nop56 Nucleolar protein 56, Danio rerio

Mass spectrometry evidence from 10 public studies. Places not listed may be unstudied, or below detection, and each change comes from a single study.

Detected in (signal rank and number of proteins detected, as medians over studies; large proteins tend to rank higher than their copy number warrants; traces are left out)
• PAC2 cells — rank 430 of 6400 (1 study)
• liver — rank 590 of 5200 (1 study)
• larva — rank 520 of 3700 (2 studies)
• larval trunk — rank 850 of 5700 (1 study)
• embryo — rank 860 of 4600 (2 studies, 650 to 1100)
• gastrointestinal tract — rank 560 of 1700 (1 study)
• endothelial cells — rank 690 of 2000 (1 study)
• atrium — rank 1900 of 5300 (1 study)
• ventricle — rank 2000 of 5000 (1 study)